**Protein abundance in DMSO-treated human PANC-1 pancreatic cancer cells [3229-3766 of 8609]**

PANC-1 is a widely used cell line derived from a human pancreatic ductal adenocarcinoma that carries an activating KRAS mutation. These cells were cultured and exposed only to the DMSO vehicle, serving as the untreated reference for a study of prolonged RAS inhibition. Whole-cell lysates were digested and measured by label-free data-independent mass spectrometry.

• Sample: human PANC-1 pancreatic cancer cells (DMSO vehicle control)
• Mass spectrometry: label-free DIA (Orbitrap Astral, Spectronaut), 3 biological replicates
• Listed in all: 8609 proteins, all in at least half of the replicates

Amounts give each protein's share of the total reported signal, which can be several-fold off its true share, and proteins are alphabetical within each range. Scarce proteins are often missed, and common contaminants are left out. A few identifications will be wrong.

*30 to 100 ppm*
• AAAS – Aladin
• AAGAB – Alpha- and gamma-adaptin-binding protein p34
• AAR2 – Protein AAR2 homolog
• ABCB7 – Iron-sulfur clusters transporter ABCB7, mitochondrial
• ABCC4 – ATP-binding cassette sub-family C member 4
• ABI1 – Abl interactor 1
• ACAD8 – Isobutyryl-CoA dehydrogenase, mitochondrial
• ACADS – Short-chain specific acyl-CoA dehydrogenase, mitochondrial
• ACP2 – Lysosomal acid phosphatase
• ACY1 – Aminoacylase-1
• ADAM9 – Disintegrin and metalloproteinase domain-containing protein 9
• ADNP – Activity-dependent neuroprotector homeobox protein
• AFAP1 – Actin filament-associated protein 1
• AFG2A – ATPase family gene 2 protein homolog A
• AGFG2 – Arf-GAP domain and FG repeat-containing protein 2
• AHCYL1 – S-adenosylhomocysteine hydrolase-like protein 1
• AKAP1 – A-kinase anchor protein 1, mitochondrial
• AKAP8 – A-kinase anchor protein 8
• AKAP8L – A-kinase anchor protein 8-like
• AKR7A3 – Aldo-keto reductase family 7 member A3
• ALDH3A2 – Aldehyde dehydrogenase family 3 member A2
• AP3B2 – AP-3 complex subunit beta-2
• AP5Z1 – AP-5 complex subunit zeta-1
• APLP2 – Amyloid beta precursor like protein 2
• APTX – Aprataxin
• ARFGAP3 – ADP-ribosylation factor GTPase-activating protein 3
• ARFIP2 – Arfaptin-2
• ARHGAP26 – Rho GTPase-activating protein 26
• ARHGAP29 – Rho GTPase-activating protein 29
• ARHGEF5 – Rho guanine nucleotide exchange factor 5
• ARHGEF7 – Rho guanine nucleotide exchange factor 7
• ARID1A – AT-rich interactive domain-containing protein 1A
• ARL2BP – ADP-ribosylation factor-like protein 2-binding protein
• ARLN – Sarcoplasmic/endoplasmic reticulum calcium ATPase regulator ARLN
• ARMC10 – Armadillo repeat-containing protein 10
• ASAP1 – Arf-GAP with SH3 domain, ANK repeat and PH domain-containing protein 1
• ASAP2 – Arf-GAP with SH3 domain, ANK repeat and PH domain-containing protein 2
• ASCC3 – Activating signal cointegrator 1 complex subunit 3
• ASF1A – Histone chaperone ASF1A
• ATF7 – Cyclic AMP-dependent transcription factor ATF-7
• ATP2B1 – Plasma membrane calcium-transporting ATPase 1
• ATP2C1 – Calcium-transporting ATPase type 2C member 1
• ATP6V1D – V-type proton ATPase subunit D
• ATP6V1F – V-type proton ATPase subunit F
• AVL9 – Late secretory pathway protein AVL9 homolog
• B4GAT1 – Beta-1,4-glucuronyltransferase 1
• BACC1 – BPTF-associated chromatin complex component 1
• BCAM – Basal cell adhesion molecule
• BCAP29 – B-cell receptor-associated protein 29
• BCS1L – Mitochondrial chaperone BCS1
• BICD2 – Protein bicaudal D homolog 2
• BICRA – BRD4-interacting chromatin-remodeling complex-associated protein
• BIN1 – Myc box-dependent-interacting protein 1
• BLOC1S2 – Biogenesis of lysosome-related organelles complex 1 subunit 2
• BPGM – Bisphosphoglycerate mutase
• BPHL – Serine hydrolase BPHL
• BRD4 – Bromodomain-containing protein 4
• BRPF1 – Peregrin
• C1orf174 – UPF0688 protein C1orf174
• C1orf50 – Uncharacterized protein C1orf50
• C2orf76 – UPF0538 protein C2orf76
• CA13 – Carbonic anhydrase 13
• CAPN15 – Calpain-15
• CAV2 – Caveolin-2
• CBX4 – E3 SUMO-protein ligase CBX4
• CBX8 – Chromobox protein homolog 8
• CC2D1A – Coiled-coil and C2 domain-containing protein 1A
• CCDC134 – Coiled-coil domain-containing protein 134
• CCDC167 – Coiled-coil domain-containing protein 167
• CCDC186 – Coiled-coil domain-containing protein 186
• CCDC22 – Coiled-coil domain-containing protein 22
• CCDC93 – Coiled-coil domain-containing protein 93
• CCNT1 – Cyclin-T1
• CCZ1B/CCZ1 – Vacuolar fusion protein CCZ1 homolog B
• CDC23 – Cell division cycle protein 23 homolog
• CDC34 – Ubiquitin-conjugating enzyme E2 R1
• CDC40 – Pre-mRNA-processing factor 17
• CDC42BPB – Serine/threonine-protein kinase MRCK beta
• CDCA5 – Sororin
• CDK12 – Cyclin-dependent kinase 12
• CDK13 – Cyclin-dependent kinase 13
• CENPB – Major centromere autoantigen B
• CEP164 – Centrosomal protein of 164 kDa
• CFAP20 – Cilia- and flagella-associated protein 20
• CFAP36 – Cilia- and flagella-associated protein 36
• CHAF1B – Chromatin assembly factor 1 subunit B
• CHCHD4 – Mitochondrial intermembrane space import and assembly protein 40
• CHD1L – Chromodomain-helicase-DNA-binding protein 1-like
• CHEK2 – Serine/threonine-protein kinase Chk2
• CHUK – Inhibitor of nuclear factor kappa-B kinase subunit alpha
• CHURC1 – Protein Churchill
• CIT – Citron Rho-interacting kinase
• CLCC1 – Chloride channel CLIC-like protein 1
• CLCN7 – H(+)/Cl(-) exchange transporter 7
• CLPTM1L – Lipid scramblase CLPTM1L
• CNNM3 – Metal transporter CNNM3
• CNOT11 – CCR4-NOT transcription complex subunit 11
• CNP – 2',3'-cyclic-nucleotide 3'-phosphodiesterase
• COG7 – Conserved oligomeric Golgi complex subunit 7
• COL28A1 – Collagen alpha-1(XXVIII) chain
• COMMD10 – COMM domain-containing protein 10
• COMMD3 – COMM domain-containing protein 3
• COQ9 – Ubiquinone biosynthesis protein COQ9, mitochondrial
• CPSF4 – Cleavage and polyadenylation specificity factor subunit 4
• CRAT – Carnitine O-acetyltransferase
• CRLF3 – Cytokine receptor-like factor 3
• CTDP1 – RNA polymerase II subunit A C-terminal domain phosphatase
• CUSTOS – Protein CUSTOS
• CUTC – Copper homeostasis protein cutC homolog
• CWC22 – Pre-mRNA-splicing factor CWC22 homolog
• CYB5R2 – NADH-cytochrome b5 reductase 2
• CYP20A1 – Cytochrome P450 20A1
• CYP2J2 – Cytochrome P450 2J2
• CYP51A1 – Lanosterol 14-alpha demethylase
• CYRIA – CYFIP-related Rac1 interactor A
• DAXX – Death domain-associated protein 6
• DCAF13 – DDB1- and CUL4-associated factor 13
• DCAF7 – DDB1- and CUL4-associated factor 7
• DCAKD – Dephospho-CoA kinase domain-containing protein
• DCTN6 – Dynactin subunit 6
• DCUN1D5 – DCN1-like protein 5
• DCXR – L-xylulose reductase
• DDR1 – Epithelial discoidin domain-containing receptor 1
• DDRGK1 – DDRGK domain-containing protein 1
• DDX49 – Probable ATP-dependent RNA helicase DDX49
• DDX52 – Probable ATP-dependent RNA helicase DDX52
• DENND10 – DENN domain-containing protein 10
• DERL1 – Derlin-1
• DHDDS – Dehydrodolichyl diphosphate synthase complex subunit DHDDS
• DHRS4 – Dehydrogenase/reductase SDR family member 4
• DHRS7 – Dehydrogenase/reductase SDR family member 7
• DHX16 – Pre-mRNA-splicing factor ATP-dependent RNA helicase DHX16
• DHX32 – Putative pre-mRNA-splicing factor ATP-dependent RNA helicase DHX32
• DHX37 – Probable ATP-dependent RNA helicase DHX37
• DHX38 – Pre-mRNA-splicing factor ATP-dependent RNA helicase PRP16
• DHX57 – Putative ATP-dependent RNA helicase DHX57
• DHX8 – ATP-dependent RNA helicase DHX8
• DIAPH2 – Protein diaphanous homolog 2
• DIS3 – Exosome complex exonuclease RRP44
• DLG1 – Disks large homolog 1
• DLGAP5 – Disks large-associated protein 5
• DNAAF19 – Dynein axonemal assembly factor 19
• DNAJB12 – DnaJ homolog subfamily B member 12
• DNAJC19 – Mitochondrial import inner membrane translocase subunit TIM14
• DNASE2 – Deoxyribonuclease-2-alpha
• DOCK1 – Dedicator of cytokinesis protein 1
• DPH2 – 2-(3-amino-3-carboxypropyl)histidine synthase subunit 2
• DPH5 – Diphthine methyl ester synthase
• DSP – Desmoplakin
• DUSP12 – Dual specificity protein phosphatase 12
• DVL2 – Segment polarity protein dishevelled homolog DVL-2
• DYNC2I2 – Cytoplasmic dynein 2 intermediate chain 2
• DYNLT3 – Dynein light chain Tctex-type 3
• EED – Polycomb protein EED
• EEF1AKMT4 – EEF1A lysine methyltransferase 4
• EEFSEC – Selenocysteine-specific elongation factor
• EGLN1 – Egl nine homolog 1
• EHMT1 – Histone-lysine N-methyltransferase EHMT1
• EIF2D – Eukaryotic translation initiation factor 2D
• ELP2 – Elongator complex protein 2
• EMC10 – ER membrane protein complex subunit 10
• EMC3 – ER membrane protein complex subunit 3
• EPS8 – Epidermal growth factor receptor kinase substrate 8
• ERBIN – Erbin
• ERCC2 – General transcription and DNA repair factor IIH helicase subunit XPD
• ERCC3 – General transcription and DNA repair factor IIH helicase/translocase subunit XPB
• ERGIC2 – Endoplasmic reticulum-Golgi intermediate compartment protein 2
• ETFDH – Electron transfer flavoprotein-ubiquinone oxidoreductase, mitochondrial
• EXOC1 – Exocyst complex component 1
• EXOC2 – Exocyst complex component 2
• EXOC4 – Exocyst complex component 4
• EXOC5 – Exocyst complex component 5
• EXOC6 – Exocyst complex component 6
• FAM120B – Constitutive coactivator of peroxisome proliferator-activated receptor gamma
• FAM91A1 – Protein FAM91A1
• FANCI – Fanconi anemia group I protein
• FAT1 – Protocadherin Fat 1
• FBXO6 – F-box only protein 6
• FEM1B – Protein fem-1 homolog B
• FKBP8 – Peptidyl-prolyl cis-trans isomerase FKBP8
• FLAD1 – FAD synthase
• FLOT2 – Flotillin-2
• FMNL2 – Formin-like protein 2
• FNBP1L – Formin-binding protein 1-like
• FOXK2 – Forkhead box protein K2
• FTO – Alpha-ketoglutarate-dependent dioxygenase FTO
• FTSJ1 – tRNA (cytidine(32)/guanosine(34)-2'-O)-methyltransferase
• FUCA1 – Tissue alpha-L-fucosidase
• FUCA2 – Plasma alpha-L-fucosidase
• FZD7 – Frizzled-7
• GABARAPL2 – Gamma-aminobutyric acid receptor-associated protein-like 2
• GATAD2A – Transcriptional repressor p66-alpha
• GATC – Glutamyl-tRNA(Gln) amidotransferase subunit C, mitochondrial
• GCDH – Glutaryl-CoA dehydrogenase, mitochondrial
• GCFC2 – Intron Large complex component GCFC2
• GEMIN2 – Gem-associated protein 2
• GET4 – Golgi to ER traffic protein 4 homolog
• GIGYF2 – GRB10-interacting GYF protein 2
• GIT1 – ARF GTPase-activating protein GIT1
• GLRX – Glutaredoxin-1
• GLTP – Glycolipid transfer protein
• GMNN – Geminin
• GNA13 – Guanine nucleotide-binding protein subunit alpha-13
• GNL2 – Nucleolar GTP-binding protein 2
• GNPDA2 – Glucosamine-6-phosphate deaminase 2
• GOLGA2 – Golgin subfamily A member 2
• GOLIM4 – Golgi integral membrane protein 4
• GOLM1 – Golgi membrane protein 1
• GPX4 – Phospholipid hydroperoxide glutathione peroxidase GPX4
• GSR – Glutathione reductase, mitochondrial
• GSTZ1 – Maleylacetoacetate isomerase
• GTF3C3 – General transcription factor 3C polypeptide 3
• H2BK1 – Histone H2B type 2-K1
• HCFC2 – Host cell factor 2
• HERC2 – E3 ubiquitin-protein ligase HERC2
• HLA-C – HLA class I histocompatibility antigen, C alpha chain
• HMCES – Abasic site processing protein HMCES
• HMGCL – Hydroxymethylglutaryl-CoA lyase, mitochondrial
• HMGCS1 – Hydroxymethylglutaryl-CoA synthase, cytoplasmic
• HPS6 – BLOC-2 complex member HPS6
• HSPA13 – Heat shock 70 kDa protein 13
• HSPG2 – Basement membrane-specific heparan sulfate proteoglycan core protein
• IFIT2 – Interferon-induced protein with tetratricopeptide repeats 2
• IFT74 – Intraflagellar transport protein 74 homolog
• IKBKG – NF-kappa-B essential modulator
• IMP3 – U3 small nucleolar ribonucleoprotein protein IMP3
• INTS11 – Integrator complex subunit 11
• ISOC2 – Isochorismatase domain-containing protein 2
• ITPR3 – Inositol 1,4,5-trisphosphate-gated calcium channel ITPR3
• ITPRIP – Inositol 1,4,5-trisphosphate receptor-interacting protein
• ITSN2 – Intersectin-2
• JAM3 – Junctional adhesion molecule C
• JMJD6 – Bifunctional arginine demethylase and lysyl-hydroxylase JMJD6
• JUND – Transcription factor JunD
• KDM3A – Lysine-specific demethylase 3A
• KDM3B – Lysine-specific demethylase 3B
• KIAA1143 – Uncharacterized protein KIAA1143
• KIF21A – Kinesin-like protein KIF21A
• KIN – DNA/RNA-binding protein KIN17
• KLF16 – Krueppel-like factor 16
• KLHDC4 – Kelch domain-containing protein 4
• LAGE3 – EKC/KEOPS complex subunit LAGE3
• LARS2 – Leucine--tRNA ligase, mitochondrial
• LEMD3 – Inner nuclear membrane protein Man1
• LENG1 – Leukocyte receptor cluster member 1
• LIG3 – DNA ligase 3
• LMAN2L – VIP36-like protein
• LRCH3 – DISP complex protein LRCH3
• LSM14B – Protein LSM14 homolog B
• LUZP1 – Leucine zipper protein 1
• MACROD1 – ADP-ribose glycohydrolase MACROD1
• MAD1L1 – Mitotic spindle assembly checkpoint protein MAD1
• MADD – MAP kinase-activating death domain protein
• MAEA – E3 ubiquitin-protein transferase MAEA
• MAP7 – Ensconsin
• MAP7D2 – MAP7 domain-containing protein 2
• MBP – Myelin basic protein
• MED15 – Mediator of RNA polymerase II transcription subunit 15
• MED20 – Mediator of RNA polymerase II transcription subunit 20
• MEN1 – Menin
• METTL13 – eEF1A lysine and N-terminal methyltransferase
• METTL14 – N(6)-adenosine-methyltransferase non-catalytic subunit METTL14
• METTL3 – N(6)-adenosine-methyltransferase catalytic subunit METTL3
• MFF – Mitochondrial fission factor
• MFN2 – Mitofusin-2
• MGME1 – Mitochondrial genome maintenance exonuclease 1
• Mgu – Uroporphyrinogen-III synthase
• MIA3 – Transport and Golgi organization protein 1 homolog
• MKLN1 – Muskelin
• MMTAG2 – Multiple myeloma tumor-associated protein 2
• MMUT – Methylmalonyl-CoA mutase, mitochondrial
• MOCS2 – Molybdopterin synthase catalytic subunit
• MPG – DNA-3-methyladenine glycosylase
• MPHOSPH6 – M-phase phosphoprotein 6
• MPRIP – Myosin phosphatase Rho-interacting protein
• MRPL13 – Large ribosomal subunit protein uL13m
• MRPL57 – Large ribosomal subunit protein mL63
• MRPS24 – Small ribosomal subunit protein uS3m
• MSRA – Mitochondrial peptide methionine sulfoxide reductase
• MT-ATP6 – ATP synthase F(0) complex subunit a
• MTG1 – Mitochondrial ribosome-associated GTPase 1
• MTHFS – 5-formyltetrahydrofolate cyclo-ligase
• MTMR2 – Phosphatidylinositol-3,5-bisphosphate 3-phosphatase MTMR2
• MTPAP – Poly(A) RNA polymerase, mitochondrial
• MYO1B – Unconventional myosin-Ib
• NAT14 – Probable N-acetyltransferase 14
• NCBP2 – Nuclear cap-binding protein subunit 2
• NCSTN – Nicastrin
• NDE1 – Nuclear distribution protein nudE homolog 1
• NDUFA8 – NADH dehydrogenase [ubiquinone] 1 alpha subcomplex subunit 8
• NDUFB1 – NADH dehydrogenase [ubiquinone] 1 beta subcomplex subunit 1
• NDUFB6 – NADH dehydrogenase [ubiquinone] 1 beta subcomplex subunit 6
• NDUFS5 – NADH dehydrogenase [ubiquinone] iron-sulfur protein 5
• NDUFS6 – NADH dehydrogenase [ubiquinone] iron-sulfur protein 6, mitochondrial
• NECAP2 – Adaptin ear-binding coat-associated protein 2
• NECTIN2 – Nectin-2
• NEK7 – Serine/threonine-protein kinase Nek7
• NELFCD – Negative elongation factor C/D
• NGDN – Neuroguidin
• NLRX1 – NLR family member X1
• NMI – N-myc-interactor
• NOB1 – RNA-binding protein NOB1
• NOM1 – Nucleolar MIF4G domain-containing protein 1
• NOP10 – H/ACA ribonucleoprotein complex subunit 3
• NR2C2AP – Nuclear receptor 2C2-associated protein
• NRBF2 – Nuclear receptor-binding factor 2
• NSMAF – Protein FAN
• NT5DC3 – 5'-nucleotidase domain-containing protein 3
• NTPCR – Cancer-related nucleoside-triphosphatase
• NUDT16 – U8 snoRNA-decapping enzyme
• NUDT9 – ADP-ribose pyrophosphatase, mitochondrial
• NUF2 – Kinetochore protein Nuf2
• NUGGC – Nuclear GTPase SLIP-GC
• NUP210 – Nuclear pore membrane glycoprotein 210
• OARD1 – ADP-ribose glycohydrolase OARD1
• OAS3 – 2'-5'-oligoadenylate synthase 3
• OCIAD2 – OCIA domain-containing protein 2
• OS9 – Protein OS-9
• OSBPL8 – Oxysterol-binding protein-related protein 8
• OSMR – Oncostatin-M-specific receptor subunit beta
• OXA1L – Mitochondrial inner membrane protein OXA1L
• OXCT1 – Succinyl-CoA:3-ketoacid coenzyme A transferase 1, mitochondrial
• PAAF1 – Proteasomal ATPase-associated factor 1
• PACS1 – Phosphofurin acidic cluster sorting protein 1
• PAIP2 – Polyadenylate-binding protein-interacting protein 2
• PAK1IP1 – p21-activated protein kinase-interacting protein 1
• PAPOLA – Poly(A) polymerase alpha
• PARD6B – Partitioning defective 6 homolog beta
• PC – Pyruvate carboxylase, mitochondrial
• PDRG1 – p53 and DNA damage-regulated protein 1
• PDS5A – Sister chromatid cohesion protein PDS5 homolog A
• PECR – Peroxisomal trans-2-enoyl-CoA reductase
• PEX11B – Peroxisomal membrane protein 11B
• PFKM – ATP-dependent 6-phosphofructokinase, muscle type
• PHF23 – PHD finger protein 23
• PIP4K2A – Phosphatidylinositol 5-phosphate 4-kinase type-2 alpha
• PIP4K2B – Phosphatidylinositol 5-phosphate 4-kinase type-2 beta
• PKN1 – Serine/threonine-protein kinase N1
• PLCG1 – 1-phosphatidylinositol 4,5-bisphosphate phosphodiesterase gamma-1
• PLPBP – Pyridoxal phosphate homeostasis protein
• PLXNB2 – Plexin-B2
• PNISR – Arginine/serine-rich protein PNISR
• POLD3 – DNA polymerase delta subunit 3
• POLR1D – DNA-directed RNA polymerases I and III subunit RPAC2
• POLR2I – DNA-directed RNA polymerase II subunit RPB9
• POLR2K – DNA-directed RNA polymerases I, II, and III subunit RPABC4
• POLR3G – DNA-directed RNA polymerase III subunit RPC7
• POMP – Proteasome maturation protein
• POP7 – Ribonuclease P protein subunit p20
• PPFIBP1 – Liprin-beta-1
• PPHLN1 – Periphilin-1
• PPL – Periplakin
• PPP1R21 – Protein phosphatase 1 regulatory subunit 21
• PPP2R5C – Serine/threonine-protein phosphatase 2A 56 kDa regulatory subunit gamma isoform
• PPP3CA – Protein phosphatase 3 catalytic subunit alpha
• PPP4R3B – Serine/threonine-protein phosphatase 4 regulatory subunit 3B
• PRAF2 – PRA1 family protein 2
• PRSS23 – Serine protease 23
• PSMB3 – Proteasome subunit beta type-3
• PSME3IP1 – PSME3-interacting protein
• PSME4 – Proteasome activator complex subunit 4
• PTTG1IP – Pituitary tumor-transforming gene 1 protein-interacting protein
• RAB11FIP5 – Rab11 family-interacting protein 5
• RAB22A – Ras-related protein Rab-22A
• RAB9A – Ras-related protein Rab-9A
• RABEPK – Rab9 effector protein with kelch motifs
• RABGAP1 – Rab GTPase-activating protein 1
• RABL3 – Rab-like protein 3
• RABL6 – Rab-like protein 6
• RARS2 – Probable arginine--tRNA ligase, mitochondrial
• RASA1 – Ras GTPase-activating protein 1
• RASSF8 – Ras association domain-containing protein 8
• RBBP6 – E3 ubiquitin-protein ligase RBBP6
• RBIS – Ribosomal biogenesis factor
• RBM19 – Probable RNA-binding protein 19
• RBM27 – RNA-binding protein 27
• RBM7 – RNA-binding protein 7
• RCL1 – RNA 3'-terminal phosphate cyclase-like protein
• RCOR1 – REST corepressor 1
• RDH13 – Retinol dehydrogenase 13
• REEP3 – Receptor expression-enhancing protein 3
• REPS1 – RalBP1-associated Eps domain-containing protein 1
• RFT1 – Man(5)GlcNAc(2)-PP-dolichol translocation protein RFT1
• RGS10 – Regulator of G-protein signaling 10
• RIOX1 – Ribosomal oxygenase 1
• RLIM – E3 ubiquitin-protein ligase RLIM
• RNASEH2B – Ribonuclease H2 subunit B
• RNF113A – E3 ubiquitin-protein ligase RNF113A
• RNF14 – E3 ubiquitin-protein ligase RNF14
• RNF185 – E3 ubiquitin-protein ligase RNF185
• RNF20 – E3 ubiquitin-protein ligase BRE1A
• RNF40 – E3 ubiquitin-protein ligase BRE1B
• RNGTT – mRNA-capping enzyme
• ROCK1 – Rho-associated protein kinase 1
• RPAIN – RPA-interacting protein
• RPP25L – Ribonuclease P protein subunit p25-like protein
• RPS29 – Small ribosomal subunit protein uS14
• RPTOR – Regulatory-associated protein of mTOR
• RRAS – Ras-related protein R-Ras
• RRM2B – Ribonucleoside-diphosphate reductase subunit M2 B
• RTF2 – Replication termination factor 2
• SAAL1 – Protein SAAL1
• SCAF4 – SR-related and CTD-associated factor 4
• SCFD2 – Sec1 family domain-containing protein 2
• SCLT1 – Sodium channel and clathrin linker 1
• SCPEP1 – Retinoid-inducible serine carboxypeptidase
• SCYL2 – SCY1-like protein 2
• SDAD1 – Protein SDA1 homolog
• SDC1 – Syndecan-1
• SDF4 – 45 kDa calcium-binding protein
• SDHAF4 – Succinate dehydrogenase assembly factor 4, mitochondrial
• SEC24A – Protein transport protein Sec24A
• SEC24B – Protein transport protein Sec24B
• SEC62 – Translocation protein SEC62
• SEL1L – Protein sel-1 homolog 1
• SELENOF – Selenoprotein F
• SERINC1 – Serine incorporator 1
• SETD2 – Histone-lysine N-methyltransferase SETD2
• SETD3 – Actin-histidine N-methyltransferase
• SH2D4A – SH2 domain-containing protein 4A
• SH3GLB2 – Endophilin-B2
• SHPK – Sedoheptulokinase
• SHPRH – E3 ubiquitin-protein ligase SHPRH
• SIPA1 – Signal-induced proliferation-associated protein 1
• SLC20A1 – Sodium-dependent phosphate transporter 1
• SLC25A22 – Mitochondrial glutamate carrier 1
• SMAP1 – Stromal membrane-associated protein 1
• SMARCD2 – SWI/SNF-related matrix-associated actin-dependent regulator of chromatin subfamily D member 2
• SMARCD3 – SWI/SNF-related matrix-associated actin-dependent regulator of chromatin subfamily D member 3
• SMTN – Smoothelin
• SNAPIN – SNARE-associated protein Snapin
• SNTB2 – Beta-2-syntrophin
• SNUPN – Snurportin-1
• SNX7 – Sorting nexin-7
• SNX8 – Sorting nexin-8
• SOX9 – Transcription factor SOX-9
• SPC25 – Kinetochore protein Spc25
• SPIRE1 – Protein spire homolog 1
• SREK1 – Splicing regulatory glutamine/lysine-rich protein 1
• SRPK2 – SRSF protein kinase 2
• SSU72 – RNA polymerase II subunit A C-terminal domain phosphatase SSU72
• STEAP2 – Metalloreductase STEAP2
• STEAP3 – Metalloreductase STEAP3
• STEEP1 – STING ER exit protein
• STK17A – Serine/threonine-protein kinase 17A
• STK25 – Serine/threonine-protein kinase 25
• STK38 – Serine/threonine-protein kinase 38
• STX5 – Syntaxin-5
• SUGP1 – SURP and G-patch domain-containing protein 1
• SUGP2 – SURP and G-patch domain-containing protein 2
• SURF2 – Surfeit locus protein 2
• SYNJ2 – Synaptojanin-2
• SYNJ2BP – Synaptojanin-2-binding protein
• TACO1 – Translational activator of cytochrome c oxidase 1
• TANGO2 – Transport and Golgi organization protein 2 homolog
• TBC1D23 – TBC1 domain family member 23
• TBC1D2B – TBC1 domain family member 2B
• TBCC – Tubulin-specific chaperone C
• TBCEL – Tubulin-specific chaperone cofactor E-like protein
• TBK1 – Serine/threonine-protein kinase TBK1
• TELO2 – Telomere length regulation protein TEL2 homolog
• TERF2IP – Telomeric repeat-binding factor 2-interacting protein 1
• TEX10 – Testis-expressed protein 10
• TGFB1I1 – Transforming growth factor beta-1-induced transcript 1 protein
• TIMM21 – Mitochondrial import inner membrane translocase subunit Tim21
• TIMM9 – Mitochondrial import inner membrane translocase subunit Tim9
• TJAP1 – Tight junction-associated protein 1
• TLE1 – Transducin-like enhancer protein 1
• TMEM11 – Transmembrane protein 11, mitochondrial
• TMEM167B – Protein kish-B
• TMEM230 – Transmembrane protein 230
• TMEM245 – Transmembrane protein 245
• TMEM87B – Transmembrane protein 87B
• TMUB1 – Transmembrane and ubiquitin-like domain-containing protein 1
• TOPBP1 – DNA topoisomerase 2-binding protein 1
• TOX4 – TOX high mobility group box family member 4
• TP53BP2 – Apoptosis-stimulating of p53 protein 2
• TPRG1L – Tumor protein p63-regulated gene 1-like protein
• TRIAP1 – TP53-regulated inhibitor of apoptosis 1
• TRIOBP – TRIO and F-actin-binding protein
• TRMT11 – tRNA (guanine(10)-N(2))-methyltransferase TRMT11
• TRMT5 – tRNA (guanine(37)-N(1))-methyltransferase
• TRUB1 – Pseudouridylate synthase TRUB1
• TRUB2 – Pseudouridylate synthase TRUB2, mitochondrial
• TSC2 – Tuberin
• TSC22D2 – TSC22 domain family protein 2
• TSPAN15 – Tetraspanin-15
• TSPYL5 – Testis-specific Y-encoded-like protein 5
• TSTD1 – Thiosulfate:glutathione sulfurtransferase
• TTYH3 – Protein tweety homolog 3
• TUBA4A – Tubulin alpha-4A chain
• TUBB8 – Tubulin beta-8 chain
• TUBG1 – Tubulin gamma-1 chain
• TXNL4A – Thioredoxin-like protein 4A
• TXNRD1 – Thioredoxin reductase 1, cytoplasmic
• UBA5 – Ubiquitin-like modifier-activating enzyme 5
• UBE2G2 – Ubiquitin-conjugating enzyme E2 G2
• UBE2Q2 – Ubiquitin-conjugating enzyme E2 Q2
• UBR2 – E3 ubiquitin-protein ligase UBR2
• UHRF1 – E3 ubiquitin-protein ligase UHRF1
• UPK1B – Uroplakin-1b
• UQCC2 – Ubiquinol-cytochrome c reductase complex assembly factor 2
• URM1 – Ubiquitin-related modifier 1
• USP15 – Ubiquitin carboxyl-terminal hydrolase 15
• USP19 – Ubiquitin carboxyl-terminal hydrolase 19
• VCPIP1 – Deubiquitinating protein VCPIP1
• VKORC1 – Vitamin K epoxide reductase complex subunit 1
• VMA21 – Vacuolar ATPase assembly integral membrane protein VMA21
• VPS35L – VPS35 endosomal protein-sorting factor-like
• VRK2 – Serine/threonine-protein kinase VRK2
• VTI1B – Vesicle transport through interaction with t-SNAREs homolog 1B
• WAPL – Wings apart-like protein homolog
• WASHC3 – WASH complex subunit 3
• WBP4 – WW domain-binding protein 4
• WDR44 – WD repeat-containing protein 44
• WDR46 – WD repeat-containing protein 46
• WDR70 – WD repeat-containing protein 70
• WDR73 – Integrator complex assembly factor WDR73
• WDR74 – WD repeat-containing protein 74
• WTAP – Pre-mRNA-splicing regulator WTAP
• WWTR1 – WW domain-containing transcription regulator protein 1
• XPNPEP3 – Xaa-Pro aminopeptidase 3
• XRCC4 – DNA repair protein XRCC4
• XRN1 – 5'-3' exoribonuclease 1
• YES1 – Tyrosine-protein kinase Yes
• YME1L1 – ATP-dependent zinc metalloprotease YME1L1
• YY1 – Transcriptional repressor protein YY1
• ZBTB33 – Transcriptional regulator Kaiso
• ZC3H4 – Zinc finger CCCH domain-containing protein 4
• ZC3HC1 – Zinc finger C3HC-type protein 1
• ZFP91 – E3 ubiquitin-protein ligase ZFP91
• ZFYVE16 – Zinc finger FYVE domain-containing protein 16
• ZFYVE26 – Zinc finger FYVE domain-containing protein 26
• ZNF280C – Zinc finger protein 280C
• ZNF281 – Zinc finger protein 281
• ZNF318 – Zinc finger protein 318
• ZNF787 – Zinc finger protein 787
• ZNHIT6 – Box C/D snoRNA protein 1